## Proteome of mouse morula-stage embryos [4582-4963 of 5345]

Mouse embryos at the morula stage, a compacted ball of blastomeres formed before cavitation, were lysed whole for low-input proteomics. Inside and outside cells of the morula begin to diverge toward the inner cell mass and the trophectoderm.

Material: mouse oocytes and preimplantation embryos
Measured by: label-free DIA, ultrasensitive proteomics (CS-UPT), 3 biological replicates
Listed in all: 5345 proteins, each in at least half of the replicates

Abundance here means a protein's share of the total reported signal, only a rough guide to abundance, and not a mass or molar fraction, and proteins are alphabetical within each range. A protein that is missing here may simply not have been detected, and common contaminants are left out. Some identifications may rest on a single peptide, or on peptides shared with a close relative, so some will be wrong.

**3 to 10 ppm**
gene,protein
Acaca,Acetyl-CoA carboxylase 1
Acap2,"Arf-GAP with coiled-coil, ANK repeat and PH domain-containing protein 2"
Acd,Adrenocortical dysplasia protein
Acp5,Tartrate-resistant acid phosphatase type 5
Actr1b,Beta-centractin
Actr6,Actin-related protein 6
Agap3,"Arf-GAP with GTPase, ANK repeat and PH domain-containing protein 3"
Als2,Alsin
Amn1,Protein AMN1 homolog
Anapc4,Anaphase-promoting complex subunit 4
Ankrd13a,Ankyrin repeat domain-containing protein 13A
Anpep,Aminopeptidase N
Arhgap10,Rho GTPase-activating protein 10
Arhgap21,Rho GTPase-activating protein 21
Arhgap29,Rho GTPase-activating protein 29
Arhgef1,Rho guanine nucleotide exchange factor 1
Arhgef10l,Rho guanine nucleotide exchange factor 10-like protein
Arhgef39,Rho guanine nucleotide exchange factor 39
Arl14ep,ARL14 effector protein
Arl6,ADP-ribosylation factor-like protein 6
Arln,Sarcoplasmic/endoplasmic reticulum calcium ATPase regulator ARLN
Atf1,Cyclic AMP-dependent transcription factor ATF-1
Atf7ip,Activating transcription factor 7-interacting protein 1
Atg4b,Cysteine protease ATG4B
Atpsckmt,ATP synthase subunit C lysine N-methyltransferase
Atxn10,Ataxin-10
Bag1,BAG family molecular chaperone regulator 1
Basp1,Brain acid soluble protein 1
Bcar1,Breast cancer anti-estrogen resistance protein 1
Bckdha,"2-oxoisovalerate dehydrogenase subunit alpha, mitochondrial"
Becn2,Beclin-2
Bik,Bcl-2-interacting killer
Bola3,BolA-like protein 3
Bphl,Serine hydrolase BPHL
Brk1,Protein BRICK1
Bud13,BUD13 homolog
Bud31,Protein BUD31 homolog
Camk4,Calcium/calmodulin-dependent protein kinase type IV
Caskin1,Caskin-1
Casp6,Caspase-6
Casp9,Caspase-9
Cbx2,Chromobox protein homolog 2
Ccdc174,Coiled-coil domain-containing protein 174
Ccdc69,Coiled-coil domain-containing protein 69
Ccdc88c,Protein Daple
Ccnb2,G2/mitotic-specific cyclin-B2
Cd9,CD9 antigen
Cdc42ep4,Cdc42 effector protein 4
Cdca3,Cell division cycle-associated protein 3
Cdk12,Cyclin-dependent kinase 12
Cdx2,Homeobox protein CDX-2
Ceacam2,Cell adhesion molecule CEACAM2
Cenpa,Histone H3-like centromeric protein A
Cep170,Centrosomal protein of 170 kDa
Cep57l1,Centrosomal protein CEP57L1
Cetn1,Centrin-1
Cetn2,Centrin-2
Cfap36,Cilia- and flagella-associated protein 36
Cfap410,Cilia- and flagella-associated protein 410
Chaf1a,Chromatin assembly factor 1 subunit A
Chchd5,Coiled-coil-helix-coiled-coil-helix domain-containing protein 5
Chkb,Choline/ethanolamine kinase
Cisd2,CDGSH iron-sulfur domain-containing protein 2
Cldn4,Claudin-4
Clk1,Dual specificity protein kinase CLK1
Clptm1l,Lipid scramblase CLPTM1L
Cmas,N-acylneuraminate cytidylyltransferase
Cmc4,Cx9C motif-containing protein 4
Cmtm6,CKLF-like MARVEL transmembrane domain-containing protein 6
Cnot4,CCR4-NOT transcription complex subunit 4
Cnpy2,Protein canopy homolog 2
Coa6,Cytochrome c oxidase assembly factor 6 homolog
Col6a5,Collagen alpha-5(VI) chain
Cox15,Heme A synthase COX15
Cpa1,Carboxypeptidase A1
Cpped1,Serine/threonine-protein phosphatase CPPED1
Ctbp1,C-terminal-binding protein 1
Ctc1,CST complex subunit CTC1
Ctdspl2,CTD small phosphatase-like protein 2
Ctnna2,Catenin alpha-2
Cyp3a13,Cytochrome P450 3A13
D2hgdh,"D-2-hydroxyglutarate dehydrogenase, mitochondrial"
Ddx3y,ATP-dependent RNA helicase DDX3Y
Ddx55,ATP-dependent RNA helicase DDX55
Dgcr8,Microprocessor complex subunit DGCR8
Dgke,Diacylglycerol kinase epsilon
Dhx57,Putative ATP-dependent RNA helicase DHX57
Diaph3,Protein diaphanous homolog 3
Diras2,GTP-binding protein Di-Ras2
Dock7,Dedicator of cytokinesis protein 7
Dpf3,Zinc finger protein DPF3
Dtd1,D-aminoacyl-tRNA deacylase 1
Dynlt1,Dynein light chain Tctex-type 1
Eci2,Enoyl-CoA delta isomerase 2
Edrf1,Erythroid differentiation-related factor 1
Elavl2,ELAV-like protein 2
Elp4,Elongator complex protein 4
Emc3,ER membrane protein complex subunit 3
Emc4,ER membrane protein complex subunit 4
Ensa,Alpha-endosulfine
Epb41l1,Band 4.1-like protein 1
Epn1,Epsin-1
Eppk1,Epiplakin
Ergic1,Endoplasmic reticulum-Golgi intermediate compartment protein 1
Eurl,Protein EURL homolog
Exoc7,Exocyst complex component 7
Exosc7,Exosome complex exonuclease RRP42
F8a1,40-kDa huntingtin-associated protein
Fam210a,Protein FAM210A
Fbxl19,F-box/LRR-repeat protein 19
Fbxo9,F-box only protein 9
Fchsd1,F-BAR and double SH3 domains protein 1
Fech,"Ferrochelatase, mitochondrial"
Fkbp6,Inactive peptidyl-prolyl cis-trans isomerase FKBP6
Flcn,Folliculin
Fmnl2,Formin-like protein 2
Fn1,Fibronectin
Fndc3a,Fibronectin type-III domain-containing protein 3A
Fpgt,Fucose-1-phosphate guanylyltransferase
Fsd1l,FSD1-like protein
Gabarap,Gamma-aminobutyric acid receptor-associated protein
Gca,Grancalcin
Gdap1,Ganglioside-induced differentiation-associated protein 1
Ggnbp2,Gametogenetin-binding protein 2
Gid8,Glucose-induced degradation protein 8 homolog
Gimap5/Gimap3,GTPase IMAP family member 5
Gins4,DNA replication complex GINS protein SLD5
Gja4,Gap junction alpha-4 protein
Gle1,mRNA export factor GLE1
Glmp,Glycosylated lysosomal membrane protein
Glt8d1,Glycosyltransferase 8 domain-containing protein 1
Golga3,Golgin subfamily A member 3
Golga7,Golgin subfamily A member 7
Golm1,Golgi membrane protein 1
Gopc,Golgi-associated PDZ and coiled-coil motif-containing protein
Gpbp1,Vasculin
Gpn1,GPN-loop GTPase 1
Gpr180,Integral membrane protein GPR180
Gprc5c,G-protein coupled receptor family C group 5 member C
Gtf2a1l,TFIIA-alpha and beta-like factor
Gtf2h1,General transcription factor IIH subunit 1
Gtf3c4,General transcription factor 3C polypeptide 4
Gxylt1,Glucoside xylosyltransferase 1
H2-K1,"H-2 class I histocompatibility antigen, K-D alpha chain"
Hcn4,Potassium/sodium hyperpolarization-activated cyclic nucleotide-gated channel 4
Hjurp,Holliday junction recognition protein
Hmgn2,Non-histone chromosomal protein HMG-17
Hrob,Homologous recombination OB-fold protein
Hs3st1,Heparan sulfate glucosamine 3-O-sulfotransferase 1
Hsd17b7,3-keto-steroid reductase/17-beta-hydroxysteroid dehydrogenase 7
Hykk,Hydroxylysine kinase
Iba57,"Iron-sulfur cluster assembly factor IBA57, mitochondrial"
Ice1,Little elongation complex subunit 1
Idi1,Isopentenyl-diphosphate Delta-isomerase 1
Ints4,Integrator complex subunit 4
Jagn1,Protein jagunal homolog 1
Jak1,Tyrosine-protein kinase JAK1
Jtb,Protein JTB
Katnal1,Katanin p60 ATPase-containing subunit A-like 1
Kbtbd4,Kelch repeat and BTB domain-containing protein 4
Kct2,Keratinocyte-associated transmembrane protein 2
Kdm2a,Lysine-specific demethylase 2A
Kdm4a,Lysine-specific demethylase 4A
Kdm5c,Lysine-specific demethylase 5C
Kif3b,Kinesin-like protein KIF3B
Ldah,Lipid droplet-associated hydrolase
Lmtk2,Serine/threonine-protein kinase LMTK2
Lnpep,Leucyl-cystinyl aminopeptidase
Lrba,Lipopolysaccharide-responsive and beige-like anchor protein
Lrrn4,Leucine-rich repeat neuronal protein 4
Mak16,Protein MAK16 homolog
Man2a1,Alpha-mannosidase 2
Maoa,Amine oxidase [flavin-containing] A
Map1b,Microtubule-associated protein 1B
Mapre3,Microtubule-associated protein RP/EB family member 3
Mboat2,Membrane-bound glycerophospholipid O-acyltransferase 2
Mcur1,Mitochondrial calcium uniporter regulator 1
Med15,Mediator of RNA polymerase II transcription subunit 15
Med22,Mediator of RNA polymerase II transcription subunit 22
Mettl5,rRNA N(6)-adenosine-methyltransferase METTL5
Mettl6,tRNA N(3)-cytidine methyltransferase METTL6
Mfap2,Microfibrillar-associated protein 2
Mga,MAX gene-associated protein
Mllt10,Protein AF-10
Mllt3,Protein AF-9
Mlst8,Target of rapamycin complex subunit LST8
Mnat1,CDK-activating kinase assembly factor MAT1
Mocs2,Molybdopterin synthase catalytic subunit
Mospd2,Motile sperm domain-containing protein 2
Mrpl1,Large ribosomal subunit protein uL1m
Mrpl42,Large ribosomal subunit protein mL42
Mrps15,Small ribosomal subunit protein uS15m
Mrps2,Small ribosomal subunit protein uS2m
Mrps35,Small ribosomal subunit protein mS35
Mrps9,Small ribosomal subunit protein uS9m
Mrtfb,Myocardin-related transcription factor B
Mt2,Metallothionein-2
Mtfr1,Mitochondrial fission regulator 1
Mtmr3,"Phosphatidylinositol-3,5-bisphosphate 3-phosphatase MTMR3"
Mvb12b,Multivesicular body subunit 12B
Mvd,Diphosphomevalonate decarboxylase
Naaa,N-acylethanolamine-hydrolyzing acid amidase
Naf1,H/ACA ribonucleoprotein complex non-core subunit NAF1
Ncbp3,Nuclear cap-binding protein subunit 3
Ndel1,Nuclear distribution protein nudE-like 1
Ndfip2,NEDD4 family-interacting protein 2
Ndufaf8,NADH dehydrogenase [ubiquinone] 1 alpha subcomplex assembly factor 8
Ngrn,Neugrin
Nid1,Nidogen-1
Nit1,Deaminated glutathione amidase
Nme4,"Nucleoside diphosphate kinase, mitochondrial"
Nsun4,5-cytosine rRNA methyltransferase NSUN4
Nudcd3,NudC domain-containing protein 3
Nudt16,U8 snoRNA-decapping enzyme
Oog2,Oogenesin-2
Osbpl10,Oxysterol-binding protein-related protein 10
Ostc,Oligosaccharyltransferase complex subunit OSTC
Otud3,OTU domain-containing protein 3
Ovca2,Esterase OVCA2
Oxnad1,Oxidoreductase NAD-binding domain-containing protein 1
Pacrgl,PACRG-like protein
Pdcl3,Phosducin-like protein 3
Pex19,Peroxisomal biogenesis factor 19
Phax,Phosphorylated adapter RNA export protein
Pias4,E3 SUMO-protein ligase PIAS4
Pigu,GPI-anchor transamidase component PIGU
Pip4k2b,Phosphatidylinositol 5-phosphate 4-kinase type-2 beta
Piwil2,Piwi-like protein 2
Pkn2,Serine/threonine-protein kinase N2
Plcg1,"1-phosphatidylinositol 4,5-bisphosphate phosphodiesterase gamma-1"
Plekha1,Pleckstrin homology domain-containing family A member 1
Plekhf1,Pleckstrin homology domain-containing family F member 1
Plekhg5,Pleckstrin homology domain-containing family G member 5
Plk4,Serine/threonine-protein kinase PLK4
Plod3,Multifunctional procollagen lysine hydroxylase and glycosyltransferase LH3
Pltp,Phospholipid transfer protein
Pnisr,Arginine/serine-rich protein PNISR
Pogz,Pogo transposable element with ZNF domain
Poli,DNA polymerase iota
Pop4,Ribonuclease P protein subunit p29
Pou2f1,"POU domain, class 2, transcription factor 1"
Prelid2,PRELI domain-containing protein 2
Prim2,DNA primase large subunit
Prkdc,DNA-dependent protein kinase catalytic subunit
Prr11,Proline-rich protein 11
Pstpip2,Proline-serine-threonine phosphatase-interacting protein 2
Ptk2,Focal adhesion kinase 1
Ptpn13,Tyrosine-protein phosphatase non-receptor type 13
Ptprf,Receptor-type tyrosine-protein phosphatase F
Pxmp2,Peroxisomal membrane protein 2
Pycr2,Pyrroline-5-carboxylate reductase 2
Q9CYI0,Protein Njmu-R1
Qtrt2,Queuine tRNA-ribosyltransferase accessory subunit 2
Rab3ip,Rab-3A-interacting protein
Rad54l2,Helicase ARIP4
Ralb,Ras-related protein Ral-B
Rbm10,RNA-binding protein 10
Rbm7,RNA-binding protein 7
Rbms2,"RNA-binding motif, single-stranded-interacting protein 2"
Rcn2,Reticulocalbin-2
Resf1,Retroelement silencing factor 1
Rest,RE1-silencing transcription factor
Rmc1,Regulator of MON1-CCZ1 complex
Rnaseh1,Ribonuclease H1
Rnf146,E3 ubiquitin-protein ligase RNF146
Rngtt,mRNA-capping enzyme
RO60,RNA-binding protein Ro60
Rogdi,Protein rogdi homolog
Rpp40,Ribonuclease P protein subunit p40
Rprd2,Regulation of nuclear pre-mRNA domain-containing protein 2
Rptor,Regulatory-associated protein of mTOR
Rybp,RING1 and YY1-binding protein
S100a14,Protein S100-A14
Saal1,Protein SAAL1
Satb2,DNA-binding protein SATB2
Scrib,Protein scribble homolog
Scrn3,Secernin-3
Sdr39u1,Epimerase family protein SDR39U1
Sec23b,Protein transport protein Sec23B
Sec24a,Protein transport protein Sec24A
Selenot,Thioredoxin reductase-like selenoprotein T
Setd1a,Histone-lysine N-methyltransferase SETD1A
Setx,Probable helicase senataxin
Sfswap,"Splicing factor, suppressor of white-apricot homolog"
Sgo2a,Shugoshin 2A
Sh2b1,SH2B adapter protein 1
Shc1,SHC-transforming protein 1
Slc39a4,Zinc transporter ZIP4
Slc4a11,Solute carrier family 4 member 11
Slc7a1,High affinity cationic amino acid transporter 1
Slmap,Sarcolemmal membrane-associated protein
Slu7,Pre-mRNA-splicing factor SLU7
Smarcd1,SWI/SNF-related matrix-associated actin-dependent regulator of chromatin subfamily D member 1
Smtn,Smoothelin
Smug1,Single-strand selective monofunctional uracil DNA glycosylase
Snap91,Clathrin coat assembly protein AP180
Snip1,Smad nuclear-interacting protein 1
Snrnp27,U4/U6.U5 small nuclear ribonucleoprotein 27 kDa protein
Sntb2,Beta-2-syntrophin
Sos1,Son of sevenless homolog 1
Sp2,Transcription factor Sp2
Sp3,Transcription factor Sp3
Sp6,Transcription factor Sp6
Spry2,Protein sprouty homolog 2
Sqstm1,Sequestosome-1
Stard10,START domain-containing protein 10
Stard5,StAR-related lipid transfer protein 5
Stk3,Serine/threonine-protein kinase 3
Swi5,DNA repair protein SWI5 homolog
Synrg,Synergin gamma
Tab1,TGF-beta-activated kinase 1 and MAP3K7-binding protein 1
Tada1,Transcriptional adapter 1
Taf10,Transcription initiation factor TFIID subunit 10
Taf1b,TATA box-binding protein-associated factor RNA polymerase I subunit B
Talpid3,Protein TALPID3
Tasor,Protein TASOR
Tasor2,Protein TASOR 2
Tbx20,T-box transcription factor TBX20
Tdpoz2,TD and POZ domain-containing protein 2
Tefm,"Transcription elongation factor, mitochondrial"
Tep1,Telomerase protein component 1
Tet2,Methylcytosine dioxygenase TET2
Tex19.2,Testis-expressed protein 19.2
Ticrr,Treslin
Timm22,Mitochondrial import inner membrane translocase subunit Tim22
Tinf2,TERF1-interacting nuclear factor 2
Tiparp,Protein mono-ADP-ribosyltransferase TIPARP
Tmem214,Transmembrane protein 214
Tmem231,Transmembrane protein 231
Tmem263,Transmembrane protein 263
Tmem9b,Transmembrane protein 9B
Tmod2,Tropomodulin-2
Toe1,Target of EGR1 protein 1
Tom1l1,TOM1-like protein 1
Top3a,DNA topoisomerase 3-alpha
Tor1a,Torsin-1A
Tor2a,Torsin-2A
Tppp3,Tubulin polymerization-promoting protein family member 3
Trim27,Zinc finger protein RFP
Trim71,E3 ubiquitin-protein ligase TRIM71
Trmt1l,tRNA (guanine(27)-N(2))-dimethyltransferase
Trmt2a,tRNA (uracil-5-)-methyltransferase homolog A
Tspan14,Tetraspanin-14
Tubal3,Tubulin alpha chain-like 3
Tubgcp2,Gamma-tubulin complex component 2
Tut4,Terminal uridylyltransferase 4
Tut7,Terminal uridylyltransferase 7
Txnl4a,Thioredoxin-like protein 4A
Tyro3,Tyrosine-protein kinase receptor TYRO3
Tysnd1,Peroxisomal leader peptide-processing protease
Tyw1,S-adenosyl-L-methionine-dependent tRNA 4-demethylwyosine synthase TYW1
Ubqln2,Ubiquilin-2
Ubqln4,Ubiquilin-4
Uevld,Ubiquitin-conjugating enzyme E2 variant 3
Vim,Vimentin
Vkorc1l1,Vitamin K epoxide reductase complex subunit 1-like protein 1
Vps36,Vacuolar protein-sorting-associated protein 36
Vrk2,Serine/threonine-protein kinase VRK2
Wac,WW domain-containing adapter protein with coiled-coil
Wasf1,Actin-binding protein WASF1
Washc3,WASH complex subunit 3
Wdr53,WD repeat-containing protein 53
Wdr76,WD repeat-containing protein 76
Wnk3,Serine/threonine-protein kinase WNK3
Wnt6,Protein Wnt-6
Yif1a,Protein YIF1A
Yipf5,Protein YIPF5
Yju2,Splicing factor YJU2
Ythdc2,3'-5' RNA helicase YTHDC2
Zbtb11,Zinc finger and BTB domain-containing protein 11
Zdhhc13,Palmitoyltransferase ZDHHC13
Zfr,Zinc finger RNA-binding protein
Zfyve1,Zinc finger FYVE domain-containing protein 1
Zfyve21,Zinc finger FYVE domain-containing protein 21
Znf131,Zinc finger protein 131
Znf592,Zinc finger protein 592
Znfx1,NFX1-type zinc finger-containing protein 1
Znhit6,Box C/D snoRNA protein 1
Znrf2,E3 ubiquitin-protein ligase ZNRF2
Zswim1,Zinc finger SWIM domain-containing protein 1
Zswim3,Zinc finger SWIM domain-containing protein 3
Zwint,Outer kinetochore KNL1 complex subunit ZWINT